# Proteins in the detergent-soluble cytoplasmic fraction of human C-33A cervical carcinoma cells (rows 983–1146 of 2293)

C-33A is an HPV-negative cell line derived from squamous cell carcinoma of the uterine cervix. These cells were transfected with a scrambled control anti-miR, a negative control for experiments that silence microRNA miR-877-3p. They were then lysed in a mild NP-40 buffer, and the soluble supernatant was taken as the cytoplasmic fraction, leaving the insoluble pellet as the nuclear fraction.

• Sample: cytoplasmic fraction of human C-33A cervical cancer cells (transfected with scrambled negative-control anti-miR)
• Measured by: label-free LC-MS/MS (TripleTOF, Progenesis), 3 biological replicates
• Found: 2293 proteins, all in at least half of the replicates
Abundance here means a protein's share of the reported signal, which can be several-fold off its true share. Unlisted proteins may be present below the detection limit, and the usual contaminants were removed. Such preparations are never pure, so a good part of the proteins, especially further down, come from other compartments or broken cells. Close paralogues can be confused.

| Rank | Gene | Description | Amount (ppm) | Usual location |
| --- | --- | --- | --- | --- |
| 983 | TMED2 | Transmembrane emp24 domain-containing protein 2 | 96 | cytoplasmic vesicle membrane and cytoplasmic vesicle |
| 984 | DLST | Dihydrolipoyllysine-residue succinyltransferase component of 2-oxoglutarate dehydrogenase complex, mitochondrial | 96 | mitochondrion and nucleus |
| 985 | NSDHL | Sterol-4-alpha-carboxylate 3-dehydrogenase, decarboxylating | 96 | endoplasmic reticulum and lipid droplet |
| 986 | SNRPGP15/SNRPG | Putative small nuclear ribonucleoprotein G-like protein 15 | 95 | nucleus |
| 987 | CNOT1 | CCR4-NOT transcription complex subunit 1 | 95 | cytoplasm and p-body |
| 988 | DHX30 | ATP-dependent RNA helicase DHX30 | 95 | cytoplasm and mitochondrion |
| 989 | NCAPH | Condensin complex subunit 2 | 95 | nucleus and cytoplasm |
| 990 | EPHX1 | Epoxide hydrolase 1 | 95 | microsome membrane and endoplasmic reticulum |
| 991 | TPD52L2 | Tumor protein D54 | 95 |  |
| 992 | TMEM41B | Transmembrane protein 41B | 94 | endoplasmic reticulum and endomembrane system |
| 993 | CRK | Adapter molecule crk | 94 | cytoplasm and cell membrane |
| 994 | PLCG1 | 1-phosphatidylinositol 4,5-bisphosphate phosphodiesterase gamma-1 | 94 | cell projection and lamellipodium |
| 995 | VBP1 | Prefoldin subunit 3 | 93 | cytoplasm and nucleus |
| 996 | TRA2B | Transformer-2 protein homolog beta | 93 | nucleus |
| 997 | MAP4 | Microtubule-associated protein | 93 |  |
| 998 | ATP5PD | ATP synthase peripheral stalk subunit d, mitochondrial | 93 | mitochondrion |
| 999 | UGP2 | UTP--glucose-1-phosphate uridylyltransferase | 92 | cytoplasm |
| 1000 | MCTS1 | Malignant T-cell-amplified sequence 1 | 92 | cytoplasm |
| 1001 | SEC13 | Protein SEC13 homolog | 92 | cytoplasmic vesicle and copii-coated vesicle membrane |
| 1002 | CUTA | Protein CutA | 92 |  |
| 1003 | PDS5A | Sister chromatid cohesion protein PDS5 homolog A | 92 | nucleus |
| 1004 | MTAP | S-methyl-5'-thioadenosine phosphorylase | 91 | cytoplasm and nucleus |
| 1005 | LRRC40 | Leucine-rich repeat-containing protein 40 | 91 |  |
| 1006 | DEK | Protein DEK | 91 | nucleus |
| 1007 | GRIPAP1 | GRIP1-associated protein 1 | 91 | early endosome membrane and recycling endosome membrane |
| 1008 | MRPL44 | Large ribosomal subunit protein mL44 | 91 | mitochondrion |
| 1009 | PPP6R3 | Serine/threonine-protein phosphatase 6 regulatory subunit 3 | 91 | cytoplasm and nucleus |
| 1010 | PPID | Peptidyl-prolyl cis-trans isomerase D | 91 | cytoplasm and nucleus |
| 1011 | CZIB | CXXC motif containing zinc binding protein | 90 |  |
| 1012 | ATXN10 | Ataxin-10 | 90 | cytoplasm and perinuclear region |
| 1013 | PFKFB3/PFKFB2 | 6-phosphofructo-2-kinase/fructose-2,6-bisphosphatase 3 | 90 |  |
| 1014 | UGGT1 | UDP-glucose:glycoprotein glucosyltransferase 1 | 90 | endoplasmic reticulum |
| 1015 | BSG | Basigin | 89 | melanosome and cell membrane |
| 1016 | GJA1 | Gap junction alpha-1 protein | 89 | cell membrane and cell junction |
| 1017 | RO60 | RNA-binding protein RO60 | 89 | cytoplasm |
| 1018 | COPS2 | COP9 signalosome complex subunit 2 | 89 | cytoplasm and nucleus |
| 1019 | TIMM44 | Mitochondrial import inner membrane translocase subunit TIM44 | 88 | mitochondrion |
| 1020 | ZZEF1 | Zinc finger ZZ-type and EF-hand domain-containing protein 1 | 88 |  |
| 1021 | NPLOC4 | Nuclear protein localization protein 4 homolog | 88 | cytoplasm and cytosol |
| 1022 | CUL3 | Cullin-3 | 88 | nucleus and Golgi |
| 1023 | SRSF10 | Serine/arginine-rich splicing factor 10 | 88 | nucleus and cytoplasm |
| 1024 | NAA20 | N-alpha-acetyltransferase 20 | 88 | cytoplasm and nucleus |
| 1025 | LSM2 | U6 snRNA-associated Sm-like protein LSm2 | 87 | nucleus |
| 1026 | ATP5MF | ATP synthase F(0) complex subunit f, mitochondrial | 87 | mitochondrion |
| 1027 | UQCRFS1/UQCRFS1P1 | Cytochrome b-c1 complex subunit Rieske, mitochondrial | 87 | mitochondrion |
| 1028 | FAM98B | Protein FAM98B | 87 | nucleus and cytoplasm |
| 1029 | ATL3/ATL2 | Atlastin-3 | 87 | endoplasmic reticulum |
| 1030 | CHAC2 | Glutathione-specific gamma-glutamylcyclotransferase 2 | 87 | cytoplasm and cytosol |
| 1031 | ERP44 | Endoplasmic reticulum resident protein 44 | 86 | endoplasmic reticulum |
| 1032 | OGA | Protein O-GlcNAcase | 86 | nucleus and cytoplasm |
| 1033 | ZC3HAV1 | Zinc finger CCCH-type antiviral protein 1 | 86 | cytoplasm and nucleus |
| 1034 | PCYOX1 | Prenylcysteine oxidase 1 | 86 | lysosome |
| 1035 | TNPO3 | Transportin-3 | 86 | nucleus and cytoplasm |
| 1036 | TAF15 | TATA-binding protein-associated factor 2N | 86 | nucleus and cytoplasm |
| 1037 | WDR5 | WD repeat-containing protein 5 | 85 | nucleus |
| 1038 | BAG2 | BAG family molecular chaperone regulator 2 | 85 |  |
| 1039 | WDR3 | WD repeat-containing protein 3 | 85 | nucleus and nucleolus |
| 1040 | PGAM5 | Serine/threonine-protein phosphatase PGAM5, mitochondrial | 84 | mitochondrion |
| 1041 | NSFL1C | NSFL1 cofactor p47 | 84 | nucleus and Golgi |
| 1042 | IDH3A | Isocitrate dehydrogenase [NAD] subunit alpha, mitochondrial | 84 | mitochondrion |
| 1043 | HEXB | Beta-hexosaminidase subunit beta | 83 | lysosome and cytoplasmic vesicle |
| 1044 | MYL12B/MYL12A | Myosin regulatory light chain 12B | 83 |  |
| 1045 | PNPT1 | Polyribonucleotide nucleotidyltransferase 1, mitochondrial | 83 | cytoplasm and mitochondrion |
| 1046 | SRSF9 | Serine/arginine-rich splicing factor 9 | 83 | nucleus |
| 1047 | PDCD6 | Programmed cell death protein 6 | 83 | endoplasmic reticulum and cytoplasmic vesicle |
| 1048 | ZNF207 | BUB3-interacting and GLEBS motif-containing protein ZNF207 | 83 | nucleus and chromosome |
| 1049 | ZC3H15 | Zinc finger CCCH domain-containing protein 15 | 83 | cytoplasm and nucleus |
| 1050 | RFC1 | Replication factor C subunit 1 | 83 | nucleus |
| 1051 | FADS2/FADS1 | Acyl-CoA 6-desaturase | 82 | endoplasmic reticulum |
| 1052 | NDUFS3 | NADH dehydrogenase [ubiquinone] iron-sulfur protein 3, mitochondrial | 82 | mitochondrion |
| 1053 | HNRNPR | Heterogeneous nuclear ribonucleoprotein R | 82 | nucleus and microsome |
| 1054 | SRI | Sorcin | 82 | cytoplasm and sarcoplasmic reticulum membrane |
| 1055 | SLIT2 | Slit homolog 2 protein | 81 | secreted |
| 1056 | RPL28 | Large ribosomal subunit protein eL28 | 81 | cytoplasm |
| 1057 | HNRNPH2 | Heterogeneous nuclear ribonucleoprotein H2 | 81 | nucleus and nucleoplasm |
| 1058 | TLN2 | Talin-2 | 81 | cytoplasm and cell junction |
| 1059 | SMC4 | Structural maintenance of chromosomes protein 4 | 81 | nucleus and cytoplasm |
| 1060 | SDHB | Succinate dehydrogenase [ubiquinone] iron-sulfur subunit, mitochondrial | 81 | mitochondrion |
| 1061 | TMPO | Lamina-associated polypeptide 2, isoform alpha | 81 | nucleus and chromosome |
| 1062 | RAB1B/RAB1C | Ras-related protein Rab-1B | 80 | cytoplasm and membrane |
| 1063 | CARM1 | Histone-arginine methyltransferase CARM1 | 80 | nucleus and cytoplasm |
| 1064 | ARMT1 | Damage-control phosphatase ARMT1 | 80 |  |
| 1065 | NMT1/NMT2 | Glycylpeptide N-tetradecanoyltransferase 1 | 80 | cytoplasm and cytosol |
| 1066 | SEPTIN9 | Septin-9 | 80 | cytoplasm and cytoskeleton |
| 1067 | KIFBP | KIF-binding protein | 80 | cytoplasm and cytoskeleton |
| 1068 | INTS4 | Integrator complex subunit 4 | 80 | nucleus and cytoplasm |
| 1069 | TIA1 | Cytotoxic granule associated RNA binding protein TIA1 | 80 | nucleus and cytoplasm |
| 1070 | VIM | Vimentin | 80 | cytoplasm and cytoskeleton |
| 1071 | OSBPL2 | Oxysterol-binding protein-related protein 2 | 80 | cytoplasm and cytosol |
| 1072 | CUL7 | Cullin-7 | 80 | cytoplasm and cytoskeleton |
| 1073 | NCLN | BOS complex subunit NCLN | 79 | endoplasmic reticulum |
| 1074 | IDI1 | Isopentenyl-diphosphate Delta-isomerase 1 | 79 | peroxisome |
| 1075 | EIF3J | Eukaryotic translation initiation factor 3 subunit J | 79 | cytoplasm |
| 1076 | FAM120A | Constitutive coactivator of PPAR-gamma-like protein 1 | 79 | cytoplasm and cell membrane |
| 1077 | PFDN2 | Prefoldin subunit 2 | 79 | nucleus and cytoplasm |
| 1078 | PPP2R5D | Serine/threonine-protein phosphatase 2A 56 kDa regulatory subunit delta isoform | 79 | cytoplasm and nucleus |
| 1079 | CDKN2A | Cyclin-dependent kinase inhibitor 2A | 79 | cytoplasm and nucleus |
| 1080 | PFN2 | Profilin | 79 |  |
| 1081 | RPIA | Ribose-5-phosphate isomerase | 79 |  |
| 1082 | GNPNAT1 | Glucosamine 6-phosphate N-acetyltransferase | 79 | Golgi and endosome membrane |
| 1083 | SNX27 | Sorting nexin-27 | 78 | early endosome membrane and cytoplasm |
| 1084 | TSR1 | Pre-rRNA-processing protein TSR1 homolog | 78 | nucleus and nucleolus |
| 1085 | SLC25A4 | ADP/ATP translocase 1 | 78 | mitochondrion and membrane |
| 1086 | KLC1/KLC4 | Kinesin light chain 1 | 78 | cell projection and growth cone |
| 1087 | P4HA1 | Prolyl 4-hydroxylase subunit alpha-1 | 77 | endoplasmic reticulum |
| 1088 | PRKAR1A | cAMP-dependent protein kinase type I-alpha regulatory subunit | 77 | cell membrane |
| 1089 | RACGAP1 | Rac GTPase-activating protein 1 | 77 | nucleus and cytoplasm |
| 1090 | ZYX | Zyxin | 77 | cytoplasm and cytoskeleton |
| 1091 | QTRT2 | Queuine tRNA-ribosyltransferase accessory subunit 2 | 77 | cytoplasm and mitochondrion |
| 1092 | UBQLN1/UBQLN2 | Ubiquilin-1 | 76 | cytoplasm and nucleus |
| 1093 | COPS3 | COP9 signalosome complex subunit 3 | 76 | cytoplasm and nucleus |
| 1094 | UBA3 | NEDD8-activating enzyme E1 catalytic subunit | 76 |  |
| 1095 | NUDCD1 | NudC domain-containing protein 1 | 76 | cytoplasm and nucleus |
| 1096 | SEC22B | Vesicle-trafficking protein SEC22b | 76 | endoplasmic reticulum and Golgi |
| 1097 | IVD | Isovaleryl-CoA dehydrogenase, mitochondrial | 76 | mitochondrion |
| 1098 | RPTOR | Regulatory-associated protein of mTOR | 75 | lysosome and cytoplasm |
| 1099 | PPP2R5E | Serine/threonine-protein phosphatase 2A 56 kDa regulatory subunit epsilon isoform | 75 | cytoplasm |
| 1100 | RAB40C | Ras-related protein Rab-40C | 75 | cell membrane and cytoplasm |
| 1101 | EXOSC7 | Exosome complex component RRP42 | 75 | nucleus and nucleolus |
| 1102 | CHMP7 | Charged multivesicular body protein 7 | 75 | cytoplasm and nucleus |
| 1103 | LYPLA2 | Acyl-protein thioesterase 2 | 74 | cytoplasm |
| 1104 | CCAR1 | Cell division cycle and apoptosis regulator protein 1 | 74 | cytoplasm and perinuclear region |
| 1105 | ENO3 | Beta-enolase | 74 | cytoplasm |
| 1106 | ACOX1 | Peroxisomal acyl-coenzyme A oxidase 1 | 74 | peroxisome |
| 1107 | UCK2 | Uridine-cytidine kinase 2 | 74 |  |
| 1108 | PITPNB | Phosphatidylinositol transfer protein beta isoform | 74 | Golgi and endoplasmic reticulum |
| 1109 | ALDH3A2 | Aldehyde dehydrogenase family 3 member A2 | 74 | microsome membrane and endoplasmic reticulum |
| 1110 | FN1 | Fibronectin | 73 | secreted and extracellular space |
| 1111 | PRKAR2A | cAMP-dependent protein kinase type II-alpha regulatory subunit | 73 | cytoplasm and cell membrane |
| 1112 | HGS | Hepatocyte growth factor-regulated tyrosine kinase substrate | 73 | cytoplasm and early endosome membrane |
| 1113 | RPAP3 | RNA polymerase II-associated protein 3 | 73 |  |
| 1114 | FRYL | Protein furry homolog-like | 73 |  |
| 1115 | PPP5C | Serine/threonine-protein phosphatase 5 | 73 | nucleus and cytoplasm |
| 1116 | EXOC5 | Exocyst complex component 5 | 72 | cytoplasm and midbody |
| 1117 | SNRNP70 | U1 small nuclear ribonucleoprotein 70 kDa | 72 | nucleus and nucleoplasm |
| 1118 | PTCD3 | Small ribosomal subunit protein mS39 | 72 | mitochondrion |
| 1119 | OGDH | 2-oxoglutarate dehydrogenase complex component E1 | 72 | mitochondrion and nucleus |
| 1120 | HMCN1 | Hemicentin-1 | 72 | secreted and extracellular space |
| 1121 | NDRG3 | Protein NDRG3 | 71 |  |
| 1122 | ARPC5 | Actin-related protein 2/3 complex subunit 5 | 71 | cytoplasm and cytoskeleton |
| 1123 | LGR6 | Leucine-rich repeat-containing G-protein coupled receptor 6 | 71 | cell membrane |
| 1124 | KIF1A/KIF14/EARS2 | Kinesin-like protein KIF1A | 71 | cytoplasm and cytoskeleton |
| 1125 | GSK3A | Glycogen synthase kinase-3 alpha | 71 |  |
| 1126 | NUDT1 | Oxidized purine nucleoside triphosphate hydrolase | 71 | cytoplasm and cytosol |
| 1127 | NIT2 | Omega-amidase NIT2 | 71 | cytoplasm |
| 1128 | PCNP | PEST proteolytic signal-containing nuclear protein | 71 | nucleus |
| 1129 | SON | Protein SON | 70 | nucleus |
| 1130 | AGPS | Alkyldihydroxyacetonephosphate synthase, peroxisomal | 70 | peroxisome |
| 1131 | PTGR2 | Prostaglandin reductase 2 | 70 | cytoplasm |
| 1132 | CREBBP/EP300 | CREB-binding protein | 70 | cytoplasm and nucleus |
| 1133 | SNX1 | Sorting nexin-1 | 70 | endosome membrane and Golgi |
| 1134 | PSMB5 | Proteasome subunit beta type-5 | 70 | cytoplasm and nucleus |
| 1135 | POGLUT3 | Protein O-glucosyltransferase 3 | 70 | endoplasmic reticulum |
| 1136 | TCEA1 | Transcription elongation factor A protein 1 | 70 | nucleus |
| 1137 | NUDT9 | ADP-ribose pyrophosphatase, mitochondrial | 70 | mitochondrion |
| 1138 | COPS5 | COP9 signalosome complex subunit 5 | 69 | cytoplasm and cytosol |
| 1139 | SRSF6 | Serine/arginine-rich splicing factor 6 | 69 | nucleus |
| 1140 | GRSF1 | G-rich sequence factor 1 | 69 | mitochondrion and cytoplasm |
| 1141 | FLII | Protein flightless-1 homolog | 69 | nucleus and cytoplasm |
| 1142 | RCC1 | Regulator of chromosome condensation | 69 | nucleus and chromosome |
| 1143 | CSNK2A2 | Casein kinase II subunit alpha' | 69 | nucleus and cytoplasm |
| 1144 | GPC4 | Glypican-4 | 69 | cell membrane and secreted |
| 1145 | NUP93 | Nuclear pore complex protein Nup93 | 69 | nucleus and nuclear pore complex |
| 1146 | RANBP3 | Ran-binding protein 3 | 69 | cytoplasm and nucleus |